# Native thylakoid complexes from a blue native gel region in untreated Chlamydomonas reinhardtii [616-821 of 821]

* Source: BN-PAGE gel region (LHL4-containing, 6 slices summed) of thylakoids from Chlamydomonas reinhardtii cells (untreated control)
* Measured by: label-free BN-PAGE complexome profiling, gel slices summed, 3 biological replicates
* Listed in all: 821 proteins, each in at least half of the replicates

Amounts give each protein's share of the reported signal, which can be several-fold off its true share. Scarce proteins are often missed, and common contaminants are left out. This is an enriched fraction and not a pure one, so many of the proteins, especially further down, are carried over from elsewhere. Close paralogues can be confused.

| rank | gene name | description | amount (ppm) | seen in |
| --- | --- | --- | --- | --- |
| 616 | CHLRE_10g450500v5 | CBM20 domain-containing protein | 4.7 | 3/3 |
| 617 | CHLRE_12g520450v5 | ShKT domain-containing protein | 4.7 | 3/3 |
| 618 | CHLRE_13g586350v5 | Photolyase/cryptochrome alpha/beta domain-containing protein | 4.6 | 3/3 |
| 619 | CHLRE_01g033350v5 | Aldehyde dehydrogenase domain-containing protein | 4.6 | 3/3 |
| 620 | CHLRE_13g602650v5 | Rhodanese domain-containing protein | 4.6 | 3/3 |
| 621 | CHLRE_09g405550v5 | Mitochondrial import inner membrane translocase subunit Tim21 | 4.5 | 3/3 |
| 622 | CHLRE_03g173600v5 | Ubiquitin-like domain-containing protein | 4.5 | 3/3 |
| 623 | CHLRE_16g662600v5 | UPF0187 protein | 4.5 | 3/3 |
| 624 | CHLRE_06g298650v5 | RNA helicase | 4.5 | 3/3 |
| 625 | CHLRE_03g198950v5 | PsbP C-terminal domain-containing protein | 4.4 | 3/3 |
| 626 | CHLRE_14g618400v5 | ABC transporter domain-containing protein | 4.4 | 3/3 |
| 627 | CHLRE_02g074900v5 | SMP-LTD domain-containing protein | 4.4 | 3/3 |
| 628 | CHLRE_05g247851v5 | Granulins domain-containing protein | 4.4 | 3/3 |
| 629 | CHLRE_10g456100v5 | NAD(P)H dehydrogenase (quinone) | 4.3 | 3/3 |
| 630 | CHLRE_02g142206v5 | Uncharacterized protein | 4.3 | 3/3 |
| 631 | P41758 | Phosphoglycerate kinase, chloroplastic | 4.3 | 3/3 |
| 632 | CHLRE_03g199150v5 | NAD(P)-binding domain-containing protein | 4.1 | 3/3 |
| 633 | CHLRE_06g281800v5 | Uncharacterized protein | 4.1 | 3/3 |
| 634 | CHLRE_11g468550v5 | V-type proton ATPase subunit G | 4.1 | 3/3 |
| 635 | CHLRE_12g541750v5 | Amine oxidase domain-containing protein | 4.1 | 3/3 |
| 636 | PDI | Protein disulfide-isomerase | 4.1 | 3/3 |
| 637 | CHLRE_10g443550v5 | protein-serine/threonine phosphatase | 4 | 3/3 |
| 638 | CHLRE_03g181500v5 | 4-alpha-glucanotransferase | 4 | 3/3 |
| 639 | CHLRE_10g430501v5 | PB1 domain-containing protein | 3.9 | 3/3 |
| 640 | CHLRE_12g518650v5 | 3-beta hydroxysteroid dehydrogenase/isomerase domain-containing protein | 3.9 | 3/3 |
| 641 | CHLRE_12g549050v5 | Strictosidine synthase conserved region domain-containing protein | 3.9 | 3/3 |
| 642 | CHLRE_04g223450v5 | Uncharacterized protein | 3.8 | 3/3 |
| 643 | CHLRE_03g148350v5 | Uncharacterized protein | 3.8 | 3/3 |
| 644 | CHLRE_02g113100v5 | Mitochondrial pyruvate carrier | 3.8 | 3/3 |
| 645 | CHLRE_08g364300v5 | VWFA domain-containing protein | 3.7 | 3/3 |
| 646 | CHLRE_06g259401v5 | Methyltransferase domain-containing protein | 3.7 | 3/3 |
| 647 | CHLRE_15g639550v5 | Uncharacterized protein | 3.7 | 3/3 |
| 648 | CHLRE_06g278750v5 | Uncharacterized protein | 3.7 | 3/3 |
| 649 | CHLRE_06g270550v5 | Uncharacterized protein | 3.7 | 3/3 |
| 650 | CHLRE_11g468300v5 | Uncharacterized protein | 3.6 | 3/3 |
| 651 | CHLRE_01g039850v5 | cytokinin riboside 5'-monophosphate phosphoribohydrolase | 3.6 | 3/3 |
| 652 | CHLRE_02g103350v5 | Amidase domain-containing protein | 3.5 | 3/3 |
| 653 | MS1 | Malate synthase | 3.5 | 3/3 |
| 654 | CHLRE_11g481250v5 | AB hydrolase-1 domain-containing protein | 3.5 | 3/3 |
| 655 | CHLRE_13g565260v5 | Protein kinase domain-containing protein | 3.4 | 3/3 |
| 656 | CHLRE_03g146187v5 | Semialdehyde dehydrogenase NAD-binding domain-containing protein | 3.4 | 3/3 |
| 657 | CHLRE_12g537450v5 | Uncharacterized protein | 3.4 | 3/3 |
| 658 | CHLRE_07g319950v5 | Uncharacterized protein | 3.4 | 3/3 |
| 659 | CHLRE_06g274700v5 | Ubiquitin thioesterase OTU | 3.3 | 3/3 |
| 660 | CHLRE_06g278185v5 | UDP-glucose 6-dehydrogenase | 3.3 | 3/3 |
| 661 | CYC1 | Cytochrome c | 3.3 | 3/3 |
| 662 | CHLRE_03g193800v5 | asparagine--tRNA ligase | 3.2 | 3/3 |
| 663 | LhcII-3 | Chlorophyll a-b binding protein, chloroplastic | 3.2 | 3/3 |
| 664 | CHLRE_07g319340v5 | Pyruvate phosphate dikinase AMP/ATP-binding domain-containing protein | 3.2 | 3/3 |
| 665 | CHLRE_10g436550v5 | Uncharacterized protein | 3.2 | 3/3 |
| 666 | CHLREDRAFT_190403 | Mitochondrial cardiolipin hydrolase | 3.1 | 3/3 |
| 667 | CHLRE_06g269950v5 | Transitional endoplasmic reticulum ATPase | 3.1 | 3/3 |
| 668 | CHLRE_12g495250v5 | Uncharacterized protein | 3.1 | 3/3 |
| 669 | CHLRE_03g172000v5 | 3-oxoacyl-[acyl-carrier-protein] reductase | 3 | 3/3 |
| 670 | A5YU13 | CYP97C3 | 3 | 3/3 |
| 671 | CHLRE_06g278170v5 | FAS1 domain-containing protein | 3 | 3/3 |
| 672 | erb14 | 14-3-3-like protein | 3 | 3/3 |
| 673 | S1 | Ribosomal protein S1 homologue | 3 | 3/3 |
| 674 | CHLRE_16g650550v5 | Nucleoside diphosphate kinase | 2.9 | 3/3 |
| 675 | CHLRE_01g000900v5 | Uncharacterized protein | 2.9 | 3/3 |
| 676 | LCYB | Putative chloroplast lycopene beta cyclase | 2.9 | 3/3 |
| 677 | CHLRE_03g203800v5 | Uncharacterized protein | 2.9 | 3/3 |
| 678 | CHLRE_05g234638v5 | amidophosphoribosyltransferase | 2.8 | 3/3 |
| 679 | CHLRE_17g734300v5 | AIG1-type G domain-containing protein | 2.8 | 3/3 |
| 680 | CHLRE_17g705900v5 | Uncharacterized protein | 2.7 | 3/3 |
| 681 | CHLRE_14g630847v5 | Transaldolase | 2.7 | 3/3 |
| 682 | CHLRE_06g261500v5 | GST N-terminal domain-containing protein | 2.7 | 3/3 |
| 683 | CHLRE_03g149650v5 | carotenoid 9,10-dioxygenase | 2.7 | 2/3 |
| 684 | CHLRE_05g232150v5 | Glutamate dehydrogenase | 2.7 | 3/3 |
| 685 | CHLRE_01g026900v5 | FAD-binding domain-containing protein | 2.6 | 3/3 |
| 686 | CHLRE_11g467717v5 | CN hydrolase domain-containing protein | 2.6 | 3/3 |
| 687 | CHLRE_05g244950v5 | Translocon-associated protein subunit beta | 2.6 | 3/3 |
| 688 | CHLRE_03g190100v5 | Eukaryotic translation initiation factor 3 subunit B | 2.6 | 3/3 |
| 689 | CHLRE_06g272850v5 | Uncharacterized protein | 2.6 | 3/3 |
| 690 | CHLRE_12g545550v5 | Uncharacterized protein | 2.6 | 3/3 |
| 691 | CHLRE_03g144847v5 | Pyruvate kinase | 2.6 | 3/3 |
| 692 | CHLRE_07g327350v5 | Calcium/calmodulin-dependent protein kinase II association-domain domain-containing protein | 2.5 | 2/3 |
| 693 | CHLRE_06g254500v5 | Uncharacterized protein | 2.5 | 3/3 |
| 694 | CHLRE_08g362450v5 | Alpha-amylase | 2.5 | 3/3 |
| 695 | CHLRE_11g467795v5 | Cation-transporting P-type ATPase N-terminal domain-containing protein | 2.5 | 3/3 |
| 696 | CHLRE_13g573900v5 | Sodium:solute symporter family protein | 2.4 | 3/3 |
| 697 | CHLRE_12g531450v5 | Hydroxyproline O-arabinosyltransferase-like domain-containing protein | 2.4 | 3/3 |
| 698 | CHLRE_02g095133v5 | NAD(P)-binding domain-containing protein | 2.3 | 3/3 |
| 699 | CHLRE_04g211850v5 | Uncharacterized protein | 2.3 | 3/3 |
| 700 | CHLRE_17g734548v5 | pyruvate, phosphate dikinase | 2.3 | 3/3 |
| 701 | CHLRE_02g143307v5 | Clp ATPase C-terminal domain-containing protein | 2.3 | 3/3 |
| 702 | CHLRE_10g435650v5 | Major facilitator superfamily (MFS) profile domain-containing protein | 2.3 | 3/3 |
| 703 | CHLRE_03g145587v5 | Thiol-disulfide oxidoreductase DCC | 2.3 | 3/3 |
| 704 | CHLRE_02g098650v5 | Uncharacterized protein | 2.3 | 3/3 |
| 705 | CHLRE_01g006950v5 | Fructose-bisphosphate aldolase | 2.2 | 3/3 |
| 706 | CHLRE_12g513200v5 | phosphopyruvate hydratase | 2.2 | 3/3 |
| 707 | CHLRE_06g294750v5 | Chlorophyll synthase | 2.1 | 3/3 |
| 708 | CHLRE_09g386756v5 | Methyltransferase FkbM domain-containing protein | 2.1 | 3/3 |
| 709 | CHLRE_16g683250v5 | Golgi apparatus membrane protein TVP23 | 2.1 | 3/3 |
| 710 | CHLRE_03g189500v5 | Uncharacterized protein | 2.1 | 3/3 |
| 711 | CHLRE_17g734500v5 | Vacuolar ATP synthase subunit E | 2.1 | 3/3 |
| 712 | CHLRE_06g259100v5 | No apical meristem-associated C-terminal domain-containing protein | 2.1 | 3/3 |
| 713 | CHLRE_14g609950v5 | Uncharacterized protein | 2.1 | 3/3 |
| 714 | CHLRE_02g118500v5 | Coatomer subunit beta' | 2 | 3/3 |
| 715 | CHLRE_03g176350v5 | Plastid lipid-associated protein/fibrillin conserved domain-containing protein | 2 | 3/3 |
| 716 | CHLRE_11g467759v5 | Uncharacterized protein | 2 | 3/3 |
| 717 | CHLRE_03g199759v5 | Oxysterol-binding protein | 2 | 3/3 |
| 718 | CHLRE_01g039300v5 | Polyadenylate-binding protein | 2 | 3/3 |
| 719 | CHLRE_11g475750v5 | Haem-binding uptake Tiki superfamily ChaN domain-containing protein | 1.9 | 3/3 |
| 720 | CHLRE_03g145547v5 | NADH-cytochrome b5 reductase | 1.9 | 3/3 |
| 721 | CHLRE_12g551100v5 | Uncharacterized protein | 1.9 | 3/3 |
| 722 | CHLRE_07g344400v5 | Phosphoglycerate dehydrogenase | 1.9 | 3/3 |
| 723 | ARSA1 | ATPase ARSA1 | 1.9 | 3/3 |
| 724 | CHLRE_10g434750v5 | Acetohydroxy-acid reductoisomerase | 1.9 | 3/3 |
| 725 | dxs | 1-deoxy-D-xylulose-5-phosphate synthase | 1.8 | 3/3 |
| 726 | CHLRE_02g090850v5 | Clp R domain-containing protein | 1.8 | 3/3 |
| 727 | CHLRE_02g097500v5 | Protein kinase domain-containing protein | 1.8 | 3/3 |
| 728 | CHLRE_06g275450v5 | Protein kinase domain-containing protein | 1.7 | 3/3 |
| 729 | CHLRE_05g234100v5 | Cytochrome P450 | 1.7 | 3/3 |
| 730 | CHLRE_02g087150v5 | Uncharacterized protein | 1.7 | 3/3 |
| 731 | CHLRE_14g614100v5 | Dolichyl-diphosphooligosaccharide--protein glycosyltransferase 48 kDa subunit | 1.6 | 3/3 |
| 732 | CHLRE_06g299800v5 | AMP-dependent synthetase/ligase domain-containing protein | 1.6 | 3/3 |
| 733 | CHLRE_08g382300v5 | CCB4 | 1.6 | 3/3 |
| 734 | CHLRE_08g376300v5 | SLATT_fungal domain-containing protein | 1.6 | 3/3 |
| 735 | CHLRE_16g690000v5 | Hydroxyproline O-arabinosyltransferase-like domain-containing protein | 1.6 | 3/3 |
| 736 | CHLRE_09g395288v5 | Citrate transporter-like domain-containing protein | 1.5 | 3/3 |
| 737 | CHLRE_06g273600v5 | Uncharacterized protein | 1.5 | 3/3 |
| 738 | CHLRE_05g232751v5 | MFS domain-containing protein | 1.5 | 3/3 |
| 739 | cop4 | Archaeal-type opsin 2 | 1.5 | 3/3 |
| 740 | NADP-mdh | malate dehydrogenase (NADP(+)) | 1.4 | 3/3 |
| 741 | CHLRE_12g517400v5 | Uncharacterized protein | 1.4 | 3/3 |
| 742 | CHLRE_17g727650v5 | Uncharacterized protein | 1.4 | 3/3 |
| 743 | CHLRE_01g019600v5 | Uncharacterized protein | 1.4 | 3/3 |
| 744 | CHLI | Magnesium-chelatase subunit ChlI, chloroplastic | 1.3 | 3/3 |
| 745 | CHLRE_03g194400v5 | Eukaryotic translation initiation factor 3 subunit I | 1.3 | 3/3 |
| 746 | CHLRE_17g741450v5 | Uncharacterized protein | 1.3 | 3/3 |
| 747 | CHLRE_16g674950v5 | Amine oxidase domain-containing protein | 1.3 | 3/3 |
| 748 | CHLRE_03g180300v5 | Uncharacterized protein | 1.3 | 3/3 |
| 749 | CHLRE_16g687966v5 | SAM domain-containing protein | 1.3 | 3/3 |
| 750 | CHLRE_09g389689v5 | aspartate-semialdehyde dehydrogenase | 1.3 | 3/3 |
| 751 | CHLRE_03g160500v5 | Lysine--tRNA ligase | 1.3 | 3/3 |
| 752 | P52908 | 14-3-3-like protein | 1.3 | 3/3 |
| 753 | CHLRE_12g499350v5 | Uncharacterized protein | 1.3 | 3/3 |
| 754 | CHLRE_10g451950v5 | alanine transaminase | 1.3 | 3/3 |
| 755 | CHLRE_10g443850v5 | Uncharacterized protein | 1.3 | 3/3 |
| 756 | CHLRE_17g740390v5 | Uncharacterized protein | 1.2 | 3/3 |
| 757 | CHLRE_08g375550v5 | Methyltransferase type 11 domain-containing protein | 1.2 | 3/3 |
| 758 | CHLRE_02g143050v5 | 60S acidic ribosomal protein P2 | 1.2 | 3/3 |
| 759 | CHLRE_06g283150v5 | Peroxisome biogenesis 22-like | 1.2 | 3/3 |
| 760 | CHLRE_06g267700v5 | Peptidase S49 domain-containing protein | 1.2 | 3/3 |
| 761 | CHLRE_09g404100v5 | Chloride channel protein | 1.2 | 3/3 |
| 762 | CHLRE_10g420550v5 | PDZ domain-containing protein | 1.2 | 2/3 |
| 763 | CHLRE_06g263300v5 | Peroxisomal biogenesis factor 11 | 1.2 | 3/3 |
| 764 | CHLRE_17g698450v5 | methenyltetrahydrofolate cyclohydrolase | 1.1 | 3/3 |
| 765 | CHLRE_09g389700v5 | Major facilitator superfamily (MFS) profile domain-containing protein | 1.1 | 2/3 |
| 766 | CHLRE_10g433000v5 | glycine--tRNA ligase | 1.1 | 3/3 |
| 767 | CHLRE_03g201300v5 | DOMON domain-containing protein | 1.1 | 3/3 |
| 768 | CHLRE_10g465550v5 | Clp R domain-containing protein | 1.1 | 3/3 |
| 769 | CHLRE_02g111550v5 | Protein kinase domain-containing protein | 1.1 | 3/3 |
| 770 | CHLRE_01g033550v5 | protein disulfide-isomerase | 1 | 3/3 |
| 771 | CHLRE_02g083800v5 | NAD(P)-binding domain-containing protein | 1 | 2/3 |
| 772 | CHLRE_12g540650v5 | ABC transporter domain-containing protein | 1 | 3/3 |
| 773 | CHLRE_07g321400v5 | DUF4215 domain-containing protein | 1 | 2/3 |
| 774 | CHLRE_16g677000v5 | Uncharacterized protein | 0.95 | 2/3 |
| 775 | CHLRE_09g402950v5 | Armadillo-like repeats domain-containing protein | 0.92 | 3/3 |
| 776 | CHLRE_09g388467v5 | Guanosine nucleotide diphosphate dissociation inhibitor | 0.9 | 3/3 |
| 777 | CHLRE_12g524600v5 | Serine aminopeptidase S33 domain-containing protein | 0.9 | 2/3 |
| 778 | CHLRE_12g510850v5 | Uncharacterized protein | 0.89 | 3/3 |
| 779 | CHLRE_06g273300v5 | threonine--tRNA ligase | 0.88 | 3/3 |
| 780 | ARG9 | acetylornithine transaminase | 0.88 | 3/3 |
| 781 | GBP1 | Gbp1p | 0.86 | 3/3 |
| 782 | CHLRE_13g607900v5 | Uncharacterized protein | 0.81 | 3/3 |
| 783 | CHLRE_12g485850v5 | Uncharacterized protein | 0.79 | 3/3 |
| 784 | CHLRE_06g284700v5 | alanine transaminase | 0.77 | 2/3 |
| 785 | CHLRE_16g678213v5 | Palmitoyl-protein thioesterase 1 | 0.75 | 2/3 |
| 786 | LHCSR3.2 | Light-harvesting complex stress-related protein 3.2, chloroplastic | 0.74 | 2/3 |
| 787 | CHLRE_03g205750v5 | C-CAP/cofactor C-like domain-containing protein | 0.72 | 3/3 |
| 788 | CHLRE_14g614000v5 | Transmembrane protein | 0.7 | 2/3 |
| 789 | CHLRE_10g458950v5 | Uncharacterized protein | 0.69 | 2/3 |
| 790 | CHLRE_12g501050v5 | Aldehyde dehydrogenase domain-containing protein | 0.69 | 3/3 |
| 791 | CHLRE_09g416050v5 | argininosuccinate synthase | 0.66 | 3/3 |
| 792 | CHLRE_07g338350v5 | Iron-sulfur cluster biosynthesis family protein | 0.65 | 2/3 |
| 793 | CHLRE_01g022500v5 | Malic enzyme | 0.64 | 2/3 |
| 794 | CHLRE_14g629000v5 | Nucleotide-diphospho-sugar transferase domain-containing protein | 0.64 | 2/3 |
| 795 | CHLRE_16g652050v5 | FAD-binding domain-containing protein | 0.63 | 3/3 |
| 796 | CHLRE_09g396252v5 | glutathione-disulfide reductase | 0.62 | 3/3 |
| 797 | CHLRE_03g207000v5 | Uncharacterized protein | 0.61 | 3/3 |
| 798 | Lhcbm9 | Chlorophyll a-b binding protein, chloroplastic | 0.58 | 2/3 |
| 799 | CHLRE_10g433600v5 | Methylenetetrahydrofolate reductase (NAD(P)H) | 0.58 | 2/3 |
| 800 | CHLRE_03g177500v5 | HVA22-like protein | 0.56 | 2/3 |
| 801 | CHLRE_12g525200v5 | Nop domain-containing protein | 0.54 | 2/3 |
| 802 | CHLRE_16g651923v5 | prolycopene isomerase | 0.52 | 2/3 |
| 803 | CHLRE_12g550900v5 | SSD domain-containing protein | 0.49 | 2/3 |
| 804 | CHLRE_06g289150v5 | Zinc transporter 9 | 0.48 | 3/3 |
| 805 | CHLRE_16g674800v5 | PAP_fibrillin domain-containing protein | 0.45 | 3/3 |
| 806 | P31178 | Autolysin | 0.42 | 2/3 |
| 807 | CHLRE_12g540051v5 | Transmembrane protein 186 | 0.38 | 2/3 |
| 808 | SQD1 | UDP-sulfoquinovose synthase | 0.36 | 2/3 |
| 809 | CHLRE_02g095082v5 | Nucleosome assembly protein | 0.35 | 2/3 |
| 810 | CHLRE_12g522050v5 | Peptidase M16 C-terminal domain-containing protein | 0.35 | 2/3 |
| 811 | cpn60C | Mitochondrial chaperonin 60 | 0.35 | 2/3 |
| 812 | CHLRE_03g204601v5 | Adenosine kinase | 0.33 | 3/3 |
| 813 | CHLRE_09g386200v5 | RNA-editing substrate-binding complex 6 protein domain-containing protein | 0.31 | 2/3 |
| 814 | CHLRE_10g428650v5 | Protein kinase domain-containing protein | 0.31 | 2/3 |
| 815 | CHLRE_03g207713v5 | Glycosyl hydrolase family 13 catalytic domain-containing protein | 0.3 | 2/3 |
| 816 | CHLRE_11g479750v5 | SRP54-type proteins GTP-binding domain-containing protein | 0.29 | 2/3 |
| 817 | CHLRE_03g191450v5 | Uncharacterized protein | 0.25 | 2/3 |
| 818 | CHLRE_12g494350v5 | Transmembrane 9 superfamily member | 0.22 | 2/3 |
| 819 | CRD1 | Magnesium-protoporphyrin IX monomethyl ester [oxidative] cyclase 1, chloroplastic | 0.17 | 2/3 |
| 820 | CHLRE_06g278210v5 | phosphoglucomutase (alpha-D-glucose-1,6-bisphosphate-dependent) | 0.17 | 2/3 |
| 821 | CHLRE_03g205850v5 | Protein DETOXIFICATION | 0.17 | 2/3 |